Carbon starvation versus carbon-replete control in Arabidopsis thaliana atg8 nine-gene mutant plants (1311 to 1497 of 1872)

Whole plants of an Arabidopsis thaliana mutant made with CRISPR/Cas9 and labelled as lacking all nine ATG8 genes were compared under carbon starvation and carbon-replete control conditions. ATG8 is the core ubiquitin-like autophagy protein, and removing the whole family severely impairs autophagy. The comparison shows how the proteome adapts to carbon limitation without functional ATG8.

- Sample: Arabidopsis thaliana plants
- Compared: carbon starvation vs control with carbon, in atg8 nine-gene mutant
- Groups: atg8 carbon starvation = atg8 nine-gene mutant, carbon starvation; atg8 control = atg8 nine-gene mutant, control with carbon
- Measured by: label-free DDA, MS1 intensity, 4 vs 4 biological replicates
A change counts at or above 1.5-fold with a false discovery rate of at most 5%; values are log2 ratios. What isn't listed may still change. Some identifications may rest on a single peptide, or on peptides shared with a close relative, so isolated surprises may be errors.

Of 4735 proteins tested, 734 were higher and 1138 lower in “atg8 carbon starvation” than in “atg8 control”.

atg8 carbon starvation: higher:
REIL1 (Cytoplasmic 60S subunit biogenesis factor REI1 homolog 1): +0.7; ICDH (Peroxisomal isocitrate dehydrogenase [NADP]): +0.7; At5g61820 (Stress up-regulated Nod 19 protein): +0.7; At1g03030 ((thale cress) hypothetical protein): +0.7; ENODL14 (Early nodulin-like protein 14): +0.7; At3g17020 (AT3g17020/K14A17_14): +0.7; CSD1 (Superoxide dismutase [Cu-Zn] 1): +0.7; GRF8 (14-3-3-like protein G-BOX factor 14 kappa): +0.7; XPO1B (Protein EXPORTIN 1B): +0.7; At4g34215 (Probable carbohydrate esterase At4g34215): +0.7; MPA1 (Puromycin-sensitive aminopeptidase): +0.7; At2g44050 (6,7-dimethyl-8-ribityllumazine synthase, chloroplastic): +0.7; PRXIIF (Peroxiredoxin-2F, mitochondrial): +0.7; At4g31140 (Glucan endo-1,3-beta-glucosidase 5): +0.7; AT2G32090.1 (Glyoxalase I-Like): +0.7; SCP2 (Sterol carrier protein 2): +0.7; GSH2 (Glutathione synthetase, chloroplastic): +0.7; At3g51730 (Pulmonary surfactant-associated protein B): +0.7; HISN4 (Imidazole glycerol phosphate synthase hisHF, chloroplastic): +0.7; SAHH2 (Adenosylhomocysteinase 2): +0.7; ERD10 (Dehydrin ERD10): +0.7; At5g42770 ((thale cress) hypothetical protein): +0.7; AAE3 (Oxalate--CoA ligase): +0.7; AIG2B (Protein AIG2 B): +0.7; GGCT2;3 (Gamma-glutamylcyclotransferase 2-3): +0.7; MLP43 (MLP-like protein 43): +0.7.
At2g29340 (Tropinone reductase homolog At2g29340): +0.7; At1g08110 (Lactoylglutathione lyase): +0.7; CSY4 (Citrate synthase 4, mitochondrial): +0.7; SETH6 (BTB/POZ domain-containing protein SETH6): +0.7; NADP-ME1 (NADP-dependent malic enzyme 1): +0.6; NCA1 (Protein NCA1): +0.6; At2g24580 (Probable sarcosine oxidase): +0.6; DSK2B (Ubiquitin domain-containing protein DSK2b): +0.6; PATL3 (Patellin-3): +0.6; At5g58490 (NAD-dependent epimerase/dehydratase domain-containing protein): +0.6; PPC4-2 (Probable protein phosphatase 2C 21): +0.6; IPP1 (Isopentenyl-diphosphate Delta-isomerase I, chloroplastic): +0.6; At3g48470 (EMBRYO DEFECTIVE 2423): +0.6; CYN (Cyanate hydratase): +0.6; At4g29700 (Uncharacterized protein): +0.6; OPR3 (12-oxophytodienoate reductase 3): +0.6; FACT (Fatty alcohol:caffeoyl-CoA acyltransferase): +0.6; DAAT (D-amino-acid transaminase, chloroplastic): +0.6; UKL2 (Uridine/cytidine kinase UKL1, chloroplastic): +0.6; At4g01700 (Glycoside hydrolase family 19 catalytic domain-containing protein): +0.6; At5g52190 (At5g52190): +0.6; DHAR1 (Glutathione S-transferase DHAR1, mitochondrial): +0.6; URE (Urease): +0.6; TOPP8 (Serine/threonine-protein phosphatase PP1 isozyme 8): +0.6; GGP3 (Gamma-glutamyl peptidase 3): +0.6; UBP14 (Ubiquitin carboxyl-terminal hydrolase 14): +0.6.
At1g44820 (At1g44820): +0.6; At2g37020 (Translin family protein): +0.6; RGTA1 (Geranylgeranyl transferase type-2 subunit alpha 1): +0.6; CYSD1 (Bifunctional L-3-cyanoalanine synthase/cysteine synthase D1): +0.6; At4g34150 (At4g34150): +0.6; GLX2-2 (Hydroxyacylglutathione hydrolase cytoplasmic): +0.6; At3g01590 (glucose-6-phosphate 1-epimerase): +0.6; UGT88A1 (UDP-glycosyltransferase 88A1): +0.6; FBA5 (Fructose-bisphosphate aldolase 5, cytosolic): +0.6; PFD3 (Prefoldin subunit 3): +0.6; GPX8 (Probable glutathione peroxidase 8): +0.6; PER39 (Peroxidase 39): +0.6; PYL1 (Abscisic acid receptor PYL1): +0.6; RPL13D (Large ribosomal subunit protein eL13x): +0.6; ALDH10A9 (Aminoaldehyde dehydrogenase ALDH10A9, peroxisomal): +0.6; ACLA-3 (ATP-citrate synthase alpha chain protein 3): +0.6; GSTF8 (Glutathione S-transferase F8, chloroplastic): +0.6; RPP2A (Large ribosomal subunit protein P2z): +0.6; GLN1-2 (Glutamine synthetase cytosolic isozyme 1-2): +0.6; PEX11D (Peroxisomal membrane protein 11D): +0.6; At5g67290 (Uncharacterized protein At5g67290): +0.6; At5g19680 (Protein phosphatase 1 regulatory inhibitor subunit PPP1R7 homolog): +0.6; FTA (Protein farnesyltransferase/geranylgeranyltransferase type-1 subunit alpha): +0.6; RPS2D (Small ribosomal subunit protein uS5w): +0.6; NBR1 (Protein NBR1 homolog): +0.6; AT4G38810.2 (CALCIUM SENSOR): +0.6.
MSD1 (Superoxide dismutase [Mn] 1, mitochondrial): +0.6; CYOP (Probable cytosolic oligopeptidase A): +0.6; At1g55090 (Glutamine-dependent NAD(+) synthetase): +0.6; At1g79260 (Peroxynitrite isomerase Rv2717c): +0.6; UP3 (Stress-response A/B barrel domain-containing protein UP3): +0.6; CAD9 (Probable cinnamyl alcohol dehydrogenase 9): +0.6; RPL39B (Large ribosomal subunit protein eL39y): +0.6; RPL3B (Large ribosomal subunit protein uL3m): +0.6; At5g40450 (Regulator of bulb biogenesis1): +0.6; At3g19010 (Fe2OG dioxygenase domain-containing protein): +0.6; At5g27470 (Serine--tRNA ligase, cytoplasmic): +0.6; At1g69030 (BSD domain-containing protein): +0.6; At1g12930 (Exportin-1/Importin-beta-like domain-containing protein): +0.6; At3g30841 (Metalloenzyme domain-containing protein): +0.6; VPS9A (Vacuolar protein sorting-associated protein 9A): +0.6.

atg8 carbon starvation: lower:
PMI2 (Mannose-6-phosphate isomerase 2): -1.1; RBG7 (Glycine-rich RNA-binding protein 7): -1.1; APS4 (ATP sulfurylase 4, chloroplastic): -1.1; At4g34730 (Probable ribosome-binding factor A, chloroplastic): -1.1; RPS16-2 (Small ribosomal subunit protein bS16m/bS16c): -1.1; DRP3B (Dynamin-related protein 3B): -1.1; At3g62530 (Uncharacterized protein At3g62530): -1.1; At4g24350 (Phosphorylase superfamily protein): -1.1; At5g42220 (AT5g42220/K5J14_2): -1.1; SBT2.1 (Subtilisin-like protease SBT2.1): -1.1; PHOT1 (Phototropin-1): -1.1; PPD6 (PsbP domain-containing protein 6, chloroplastic): -1.1; ADF1 (Actin-depolymerizing factor 1): -1.1; ND5 (NADH-ubiquinone oxidoreductase chain 5): -1.1; UBP1C (Oligouridylate-binding protein 1C): -1.1.
At3g06610 (DNA-binding enhancer protein-like protein): -1.1; CYP83B1 (Cytochrome P450 83B1): -1.1; At5g64130 ((thale cress) hypothetical protein): -1.1; CLC-A (Chloride channel protein CLC-a): -1.1; At1g24050 (At1g24050/T23E23_11): -1.1; At3g25290 (Cytochrome b561 and DOMON domain-containing protein At3g25290): -1.1; CP33 (RNA-binding protein CP33, chloroplastic): -1.1; At4g22485 (Bifunctional inhibitor/lipid-transfer protein/seed storage 2S albumin superfamily protein): -1.1; At1g14170 (F7A19.25 protein): -1.1; petC (Cytochrome b6-f complex iron-sulfur subunit, chloroplastic): -1.1; At1g12800 (S1 domain-containing RBP): -1.1; CLC2 (Clathrin light chain 2): -1.1; QUA2 (Probable pectin methyltransferase QUA2): -1.0; PDX13 (Pyridoxal 5'-phosphate synthase subunit PDX1.3): -1.0; At2g34560 (conserved in ciliated species and in the land plants 1): -1.0.
DRG1 (Developmentally-regulated G-protein 1): -1.0; GC5 (Golgin candidate 5): -1.0; NPC3 (Non-specific phospholipase C3): -1.0; RPN2 (Dolichyl-diphosphooligosaccharide--protein glycosyltransferase subunit 2): -1.0; TYRDC (Tyrosine decarboxylase 2): -1.0; At2g18400 (Putative ribosomal protein L6): -1.0; HMGB4 (High mobility group B protein 4): -1.0; UGD3 (UDP-glucose 6-dehydrogenase 3): -1.0; AGO4 (Protein argonaute 4): -1.0; RBP45B (Polyadenylate-binding protein RBP45B): -1.0; ABCG36 (ABC transporter G family member 36): -1.0; At4g32130 (ER membrane protein complex subunit 7 homolog): -1.0; CRR41 (Protein CHLORORESPIRATORY REDUCTION 41, chloroplastic): -1.0; TOM7-1 (Mitochondrial import receptor subunit TOM7-1): -1.0; ALY3 (THO complex subunit 4C): -1.0.
At4g02110 (BRCT domain-containing protein At4g02110): -1.0; RABA2C (Ras-related protein RABA2c): -1.0; DRP1C (Phragmoplastin DRP1C): -1.0; At2g33845 (Expressed protein): -1.0; EMB2247 (Valine--tRNA ligase, chloroplastic/mitochondrial 2): -1.0; At5g64400 ((thale cress) hypothetical protein): -1.0; UBC14 (Ubiquitin-conjugating enzyme E2 14): -1.0; At2g34040 (Apoptosis inhibitory protein 5 (API5)): -1.0; At5g11310 (Pentatricopeptide repeat-containing protein At5g11310, mitochondrial): -1.0; PLR3 (Probable pinoresinol-lariciresinol reductase 3): -1.0; At3g16850 (Polygalacturonase Clade F 5): -1.0; At4g30220 (Probable small nuclear ribonucleoprotein F): -1.0; UGD2 (UDP-glucose 6-dehydrogenase 2): -1.0; At1g26850 (Probable methyltransferase PMT2): -1.0; At4g31530 (Relaxation of qH): -1.0.
LSM1B (Sm-like protein LSM1B): -1.0; ERF1-2 (Eukaryotic peptide chain release factor subunit 1-2): -1.0; OBGL (GTP-binding protein OBGC, chloroplastic): -1.0; GSL-OH (Probable 2-oxoacid dependent dioxygenase): -1.0; At5g66470 (GTPase ERA-like, chloroplastic): -1.0; At4g13350 (NSP (nuclear shuttle protein)-interacting GTPase): -1.0; P5CSB (Delta-1-pyrroline-5-carboxylate synthase B): -1.0; At2g31060 (EMBRYO DEFECTIVE 2785): -1.0; At4g24330 (At4g24330): -1.0; GER3 (Germin-like protein subfamily 3 member 3): -1.0; AT3G55200.1 (spliceosome-associated protein 130 a, Arabidopsis thaliana spliceosome-associated protein 130 a): -1.0; RNR2A (Ribonucleoside-diphosphate reductase small chain A): -1.0; At1g73180 (Eukaryotic translation initiation factor 2A): -1.0; PAT24 (Protein S-acyltransferase 24): -1.0; FACE1 (CAAX prenyl protease 1 homolog): -1.0.
ndhI (NAD(P)H-quinone oxidoreductase subunit I, chloroplastic): -1.0; At1g65020 (At1g65020): -1.0; TIF3C1 (Eukaryotic translation initiation factor 3 subunit C): -1.0; CID4 (Polyadenylate-binding protein-interacting protein 4): -1.0; MRF2 (MA3 DOMAIN-CONTAINING TRANSLATION REGULATORY FACTOR 2): -1.0; At1g41830 (SKU5-similar 6, SKU5 SIMILAR 6): -1.0; FLK (Flowering locus K homology domain): -1.0; NIFU2 (NifU-like protein 2, chloroplastic): -1.0; PPT1 (Phosphoenolpyruvate/phosphate translocator 1, chloroplastic): -1.0; UBQ12 (Polyubiquitin 12): -1.0; At4g27120 (DDRGK domain-containing protein 1): -1.0; AT5G35430.1: -1.0; LPA3 (Protein LPA3): -1.0; CYP71A16 (Cytochrome P450 71A16): -1.0; TUBA6 (Tubulin alpha-6 chain): -1.0.
ALPHAC-AD (AP-2 complex subunit alpha-2): -1.0; FMOGS-OX1 (Flavin-containing monooxygenase FMO GS-OX1): -1.0; SFH6 (Phosphatidylinositol/phosphatidylcholine transfer protein SFH6): -1.0; KTI1 (Kunitz trypsin inhibitor 1): -1.0.